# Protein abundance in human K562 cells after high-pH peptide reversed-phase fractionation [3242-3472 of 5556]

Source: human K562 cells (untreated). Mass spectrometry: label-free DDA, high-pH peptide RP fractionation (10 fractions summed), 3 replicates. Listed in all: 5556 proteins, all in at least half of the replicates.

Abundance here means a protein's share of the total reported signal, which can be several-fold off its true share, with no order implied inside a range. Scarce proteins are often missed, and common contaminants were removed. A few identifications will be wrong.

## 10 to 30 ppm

| gene | protein id | description |
| --- | --- | --- |
| ABHD16A | O95870 | Phosphatidylserine lipase ABHD16A |
| ADAT2 | Q7Z6V5 | tRNA-specific adenosine deaminase 2 |
| AGPAT5 | Q9NUQ2 | 1-acyl-sn-glycerol-3-phosphate acyltransferase epsilon |
| AIFM2 | Q9BRQ8 | Ferroptosis suppressor protein 1 |
| AKR1C3 | P42330 | Aldo-keto reductase family 1 member C3 |
| ALKBH5 | Q6P6C2 | RNA demethylase ALKBH5 |
| APOOL | Q6UXV4 | MICOS complex subunit MIC27 |
| ARF6 | P62330 | ADP-ribosylation factor 6 |
| ARHGAP17 | Q68EM7 | Rho GTPase-activating protein 17 |
| ARPP19 | P56211 | cAMP-regulated phosphoprotein 19 |
| ASCC1 | Q8N9N2 | Activating signal cointegrator 1 complex subunit 1 |
| ASL | P04424 | Argininosuccinate lyase |
| ASPM | Q8IZT6 | Abnormal spindle-like microcephaly-associated protein |
| ATAD1 | Q8NBU5 | Outer mitochondrial transmembrane helix translocase |
| ATG5 | Q9H1Y0 | Autophagy protein 5 |
| ATRX | P46100 | Transcriptional regulator ATRX |
| BCL2L1 | Q07817 | Bcl-2-like protein 1 |
| CABIN1 | Q9Y6J0 | Calcineurin-binding protein cabin-1 |
| CAND2 | O75155 | Cullin-associated NEDD8-dissociated protein 2 |
| CBLL1 | Q75N03 | E3 ubiquitin-protein ligase Hakai |
| CCDC43 | Q96MW1 | Coiled-coil domain-containing protein 43 |
| CCDC71L | Q8N9Z2 | Coiled-coil domain-containing protein 71L |
| CETN3 | O15182 | Centrin-3 |
| CFL2 | Q9Y281 | Cofilin-2 |
| CHLSN | Q9BRJ6 | Protein cholesin |
| CHMP1A | Q9HD42 | Charged multivesicular body protein 1a |
| CHURC1 | Q8WUH1 | Protein Churchill |
| CKMT1A | P12532 | Creatine kinase U-type, mitochondrial |
| CT45A6 | P0DMU7 | Cancer/testis antigen family 45 member A6 |
| CTDP1 | Q9Y5B0 | RNA polymerase II subunit A C-terminal domain phosphatase |
| CUX1 | P39880 | Homeobox protein cut-like 1 |
| DAP | P51397 | Death-associated protein 1 |
| DCAF1 | Q9Y4B6 | DDB1- and CUL4-associated factor 1 |
| DCTD | P32321 | Deoxycytidylate deaminase |
| DENND4A | Q7Z401 | C-myc promoter-binding protein |
| DENND4C | Q5VZ89 | DENN domain-containing protein 4C |
| DERPC | P0CG12 | Decreased expression in renal and prostate cancer protein |
| DPH1 | Q9BZG8 | 2-(3-amino-3-carboxypropyl)histidine synthase subunit 1 |
| DPY30 | Q9C005 | Protein dpy-30 homolog |
| DYNC1LI2 | O43237 | Cytoplasmic dynein 1 light intermediate chain 2 |
| DYNLL2 | Q96FJ2 | Dynein light chain 2, cytoplasmic |
| EEF1AKMT4 | P0DPD7 | EEF1A lysine methyltransferase 4 |
| EEFSEC | P57772 | Selenocysteine-specific elongation factor |
| EIF4EBP2 | Q13542 | Eukaryotic translation initiation factor 4E-binding protein 2 |
| EML2 | O95834 | Echinoderm microtubule-associated protein-like 2 |
| ERCC3 | P19447 | General transcription and DNA repair factor IIH helicase/translocase subunit XPB |
| ERGIC3 | Q9Y282 | Endoplasmic reticulum-Golgi intermediate compartment protein 3 |
| F11R | Q9Y624 | Junctional adhesion molecule A |
| FAM83A | Q86UY5 | Protein FAM83A |
| FASTKD5 | Q7L8L6 | FAST kinase domain-containing protein 5, mitochondrial |
| FBXO30 | Q8TB52 | F-box only protein 30 |
| FDX1 | P10109 | Adrenodoxin, mitochondrial |
| FN3K | Q9H479 | Fructosamine-3-kinase |
| FNTB | P49356 | Protein farnesyltransferase subunit beta |
| FUCA1 | P04066 | Tissue alpha-L-fucosidase |
| GBE1 | Q04446 | 1,4-alpha-glucan-branching enzyme |
| GEMIN6 | Q8WXD5 | Gem-associated protein 6 |
| GGA3 | Q9NZ52 | ADP-ribosylation factor-binding protein GGA3 |
| GGPS1 | O95749 | Geranylgeranyl pyrophosphate synthase |
| GINS4 | Q9BRT9 | DNA replication complex GINS protein SLD5 |
| GIT1 | Q9Y2X7 | ARF GTPase-activating protein GIT1 |
| GLE1 | Q53GS7 | mRNA export factor GLE1 |
| GLRX5 | Q86SX6 | Glutaredoxin-related protein 5, mitochondrial |
| GMEB1 | Q9Y692 | Glucocorticoid modulatory element-binding protein 1 |
| GNA11 | P29992 | Guanine nucleotide-binding protein subunit alpha-11 |
| GNA13 | Q14344 | Guanine nucleotide-binding protein subunit alpha-13 |
| GNPNAT1 | Q96EK6 | Glucosamine 6-phosphate N-acetyltransferase |
| GPHN | Q9NQX3 | Gephyrin |
| HIRIP3 | Q9BW71 | HIRA-interacting protein 3 |
| HLCS | P50747 | Biotin--protein ligase |
| HSBP1 | O75506 | Heat shock factor-binding protein 1 |
| IBA57 | Q5T440 | Iron-sulfur cluster assembly factor IBA57, mitochondrial |
| ILK | Q13418 | Scaffold protein ILK |
| IQGAP2 | Q13576 | Ras GTPase-activating-like protein IQGAP2 |
| IRAK1 | P51617 | Interleukin-1 receptor-associated kinase 1 |
| ITGA5 | P08648 | Integrin alpha-5 |
| KLC4 | Q9NSK0 | Kinesin light chain 4 |
| LAMTOR2 | Q9Y2Q5 | Ragulator complex protein LAMTOR2 |
| LIMD1 | Q9UGP4 | LIM domain-containing protein 1 |
| LLPH | Q9BRT6 | Protein LLP homolog |
| LRCH3 | Q96II8 | DISP complex protein LRCH3 |
| M6PR | P20645 | Cation-dependent mannose-6-phosphate receptor |
| MAFG | O15525 | Transcription factor MafG |
| MAML1 | Q92585 | Mastermind-like protein 1 |
| MAP3K7 | O43318 | Mitogen-activated protein kinase kinase kinase 7 |
| MAP7D1 | Q3KQU3 | MAP7 domain-containing protein 1 |
| MAPRE3 | Q9UPY8 | Microtubule-associated protein RP/EB family member 3 |
| MAX | P61244 | Protein max |
| MCAT | Q8IVS2 | Malonyl-CoA-acyl carrier protein transacylase, mitochondrial |
| MCU | Q8NE86 | Calcium uniporter protein, mitochondrial |
| MECP2 | P51608 | Methyl-CpG-binding protein 2 |
| MED20 | Q9H944 | Mediator of RNA polymerase II transcription subunit 20 |
| MED4 | Q9NPJ6 | Mediator of RNA polymerase II transcription subunit 4 |
| MED9 | Q9NWA0 | Mediator of RNA polymerase II transcription subunit 9 |
| METTL2B | Q6P1Q9 | tRNA N(3)-cytidine methyltransferase METTL2B |
| MGA | Q8IWI9 | MAX gene-associated protein |
| MKRN2 | Q9H000 | E3 ubiquitin-protein ligase makorin-2 |
| MLLT1 | Q03111 | Protein ENL |
| MMAB | Q96EY8 | Corrinoid adenosyltransferase MMAB |
| MRFAP1 | Q9Y605 | MORF4 family-associated protein 1 |
| MRPS17 | Q9Y2R5 | Small ribosomal subunit protein uS17m |
| MRPS28 | Q9Y2Q9 | Small ribosomal subunit protein bS1m |
| MTA3 | Q9BTC8 | Metastasis-associated protein MTA3 |
| MTFR1L | Q9H019 | Mitochondrial fission regulator 1-like |
| MVB12A | Q96EY5 | Multivesicular body subunit 12A |
| MYCBP2 | O75592 | E3 ubiquitin-protein ligase MYCBP2 |
| MYO6 | Q9UM54 | Unconventional myosin-VI |
| MYO9B | Q13459 | Unconventional myosin-IXb |
| NDUFB1 | O75438 | NADH dehydrogenase [ubiquinone] 1 beta subcomplex subunit 1 |
| NELFE | P18615 | Negative elongation factor E |
| NF1 | P21359 | Neurofibromin |
| NFATC3 | Q12968 | Nuclear factor of activated T-cells, cytoplasmic 3 |
| NIT1 | Q86X76 | Deaminated glutathione amidase |
| NKTR | P30414 | NK-tumor recognition protein |
| NSD2 | O96028 | Histone-lysine N-methyltransferase NSD2 |
| NT5C | Q8TCD5 | 5'(3')-deoxyribonucleotidase, cytosolic type |
| NUDT3 | O95989 | Diphosphoinositol polyphosphate phosphohydrolase 1 |
| P4HA1 | P13674 | Prolyl 4-hydroxylase subunit alpha-1 |
| PCLAF | Q15004 | PCNA-associated factor |
| PDHX | O00330 | Pyruvate dehydrogenase protein X component, mitochondrial |
| PFKFB2 | O60825 | 6-phosphofructo-2-kinase/fructose-2,6-bisphosphatase 2 |
| PHACTR4 | Q8IZ21 | Phosphatase and actin regulator 4 |
| PI4K2A | Q9BTU6 | Phosphatidylinositol 4-kinase type 2-alpha |
| PIK3R2 | O00459 | Phosphatidylinositol 3-kinase regulatory subunit beta |
| PLXNA1 | Q9UIW2 | Plexin-A1 |
| PMM2 | O15305 | Phosphomannomutase 2 |
| POLE2 | P56282 | DNA polymerase epsilon subunit 2 |
| POLE4 | Q9NR33 | DNA polymerase epsilon subunit 4 |
| POLR2I | P36954 | DNA-directed RNA polymerase II subunit RPB9 |
| POLR3E | Q9NVU0 | DNA-directed RNA polymerase III subunit RPC5 |
| POLRMT | O00411 | DNA-directed RNA polymerase, mitochondrial |
| POM121 | Q96HA1 | Nuclear envelope pore membrane protein POM 121 |
| PPM1A | P35813 | Protein phosphatase 1A |
| PPP2R5A | Q15172 | Serine/threonine-protein phosphatase 2A 56 kDa regulatory subunit alpha isoform |
| PPP2R5E | Q16537 | Serine/threonine-protein phosphatase 2A 56 kDa regulatory subunit epsilon isoform |
| PPP3CB | P16298 | Serine/threonine-protein phosphatase 2B catalytic subunit beta isoform |
| PTGFRN | Q9P2B2 | Prostaglandin F2 receptor negative regulator |
| PTK2 | Q05397 | Focal adhesion kinase 1 |
| PTPN2 | P17706 | Tyrosine-protein phosphatase non-receptor type 2 |
| PUDP | Q08623 | Pseudouridine-5'-phosphatase |
| PURB | Q96QR8 | Transcriptional regulator protein Pur-beta |
| PXN | P49023 | Paxillin |
| PYCARD | Q9ULZ3 | Apoptosis-associated speck-like protein containing a CARD |
| PYM1 | Q9BRP8 | Partner of Y14 and mago |
| RACGAP1 | Q9H0H5 | Rac GTPase-activating protein 1 |
| RAD51 | Q06609 | DNA repair protein RAD51 homolog 1 |
| RALB | P11234 | Ras-related protein Ral-B |
| RBM23 | Q86U06 | Probable RNA-binding protein 23 |
| RBM38 | Q9H0Z9 | RNA-binding protein 38 |
| RELCH | Q9P260 | RAB11-binding protein RELCH |
| RGS10 | O43665 | Regulator of G-protein signaling 10 |
| RNF181 | Q9P0P0 | E3 ubiquitin-protein ligase RNF181 |
| RNF214 | Q8ND24 | RING finger protein 214 |
| RNF5 | Q99942 | E3 ubiquitin-protein ligase RNF5 |
| RPE | Q96AT9 | Ribulose-phosphate 3-epimerase |
| RPF2 | Q9H7B2 | Ribosome production factor 2 homolog |
| RPP14 | O95059 | Ribonuclease P protein subunit p14 |
| RPRD1A | Q96P16 | Regulation of nuclear pre-mRNA domain-containing protein 1A |
| RSBN1 | Q5VWQ0 | Lysine-specific demethylase 9 |
| RTF2 | Q9BY42 | Replication termination factor 2 |
| SCD | O00767 | Stearoyl-CoA desaturase |
| SDAD1 | Q9NVU7 | Protein SDA1 homolog |
| SDE2 | Q6IQ49 | Splicing regulator SDE2 |
| SEC61A1 | P61619 | Protein transport protein Sec61 subunit alpha isoform 1 |
| SETD1A | O15047 | Histone-lysine N-methyltransferase SETD1A |
| SH3GLB2 | Q9NR46 | Endophilin-B2 |
| SIPA1 | Q96FS4 | Signal-induced proliferation-associated protein 1 |
| SLBP | Q14493 | Histone RNA hairpin-binding protein |
| SLC2A3 | P11169 | Solute carrier family 2, facilitated glucose transporter member 3 |
| SLC35B2 | Q8TB61 | Adenosine 3'-phospho 5'-phosphosulfate transporter 1 |
| SLC38A5 | Q8WUX1 | Sodium-coupled neutral amino acid transporter 5 |
| SLC7A5 | Q01650 | Large neutral amino acids transporter small subunit 1 |
| SMG9 | Q9H0W8 | Nonsense-mediated mRNA decay factor SMG9 |
| SNAPIN | O95295 | SNARE-associated protein Snapin |
| SNX15 | Q9NRS6 | Sorting nexin-15 |
| SPATS2L | Q9NUQ6 | SPATS2-like protein |
| SPCS3 | P61009 | Signal peptidase complex subunit 3 |
| SRCAP | Q6ZRS2 | Helicase SRCAP |
| STAT2 | P52630 | Signal transducer and activator of transcription 2 |
| STAU2 | Q9NUL3 | Double-stranded RNA-binding protein Staufen homolog 2 |
| STX18 | Q9P2W9 | Syntaxin-18 |
| SYPL1 | Q16563 | Synaptophysin-like protein 1 |
| TAF5 | Q15542 | Transcription initiation factor TFIID subunit 5 |
| TAF9 | Q16594 | Transcription initiation factor TFIID subunit 9 |
| TAOK2 | Q9UL54 | Serine/threonine-protein kinase TAO2 |
| TBC1D13 | Q9NVG8 | TBC1 domain family member 13 |
| TBL2 | Q9Y4P3 | Transducin beta-like protein 2 |
| TDP2 | O95551 | Tyrosyl-DNA phosphodiesterase 2 |
| TENT2 | Q6PIY7 | Poly(A) RNA polymerase GLD2 |
| THG1L | Q9NWX6 | Probable tRNA(His) guanylyltransferase |
| THNSL1 | Q8IYQ7 | Threonine synthase-like 1 |
| TIMM23 | O14925 | Mitochondrial import inner membrane translocase subunit Tim23 |
| TMA16 | Q96EY4 | Translation machinery-associated protein 16 |
| TMEM126A | Q9H061 | Transmembrane protein 126A |
| TMEM14C | Q9P0S9 | Transmembrane protein 14C |
| TMEM165 | Q9HC07 | Putative divalent cation/proton antiporter TMEM165 |
| TOMM6 | Q96B49 | Mitochondrial import receptor subunit TOM6 homolog |
| TONSL | Q96HA7 | Tonsoku-like protein |
| TRAPPC9 | Q96Q05 | Trafficking protein particle complex subunit 9 |
| TRIM11 | Q96F44 | E3 ubiquitin-protein ligase TRIM11 |
| TRIM27 | P14373 | Zinc finger protein RFP |
| TRIM56 | Q9BRZ2 | E3 ubiquitin-protein ligase TRIM56 |
| TRIP11 | Q15643 | Thyroid receptor-interacting protein 11 |
| TRIT1 | Q9H3H1 | tRNA dimethylallyltransferase |
| TRMT10A | Q8TBZ6 | tRNA methyltransferase 10 homolog A |
| TSEN2 | Q8NCE0 | tRNA-splicing endonuclease subunit Sen2 |
| TSSC4 | Q9Y5U2 | U5 small nuclear ribonucleoprotein TSSC4 |
| TTC9C | Q8N5M4 | Tetratricopeptide repeat protein 9C |
| TUT1 | Q9H6E5 | Speckle targeted PIP5K1A-regulated poly(A) polymerase |
| TXNRD2 | Q9NNW7 | Thioredoxin reductase 2, mitochondrial |
| TYW1 | Q9NV66 | S-adenosyl-L-methionine-dependent tRNA 4-demethylwyosine synthase TYW1 |
| UBN2 | Q6ZU65 | Ubinuclein-2 |
| UBP1 | Q9NZI7 | Upstream-binding protein 1 |
| UBXN4 | Q92575 | UBX domain-containing protein 4 |
| URM1 | Q9BTM9 | Ubiquitin-related modifier 1 |
| USP20 | Q9Y2K6 | Ubiquitin carboxyl-terminal hydrolase 20 |
| VAPB | O95292 | Vesicle-associated membrane protein-associated protein B/C |
| VPS18 | Q9P253 | Vacuolar protein sorting-associated protein 18 homolog |
| VPS35L | Q7Z3J2 | VPS35 endosomal protein-sorting factor-like |
| VPS41 | P49754 | Vacuolar protein sorting-associated protein 41 homolog |
| VPS4B | O75351 | Vacuolar protein sorting-associated protein 4B |
| WASHC4 | Q2M389 | WASH complex subunit 4 |
| XPC | Q01831 | DNA repair protein complementing XP-C cells |
| XPR1 | Q9UBH6 | Solute carrier family 53 member 1 |
| YES1 | P07947 | Tyrosine-protein kinase Yes |
| YIPF4 | Q9BSR8 | Protein YIPF4 |
| YTHDC1 | Q96MU7 | YTH domain-containing protein 1 |
| ZFPM2 | Q8WW38 | Zinc finger protein ZFPM2 |
| ZKSCAN8 | Q15776 | Zinc finger protein with KRAB and SCAN domains 8 |
| ZNF574 | Q6ZN55 | Zinc finger protein 574 |
| ZNF595 | Q8IYB9 | Zinc finger protein 595 |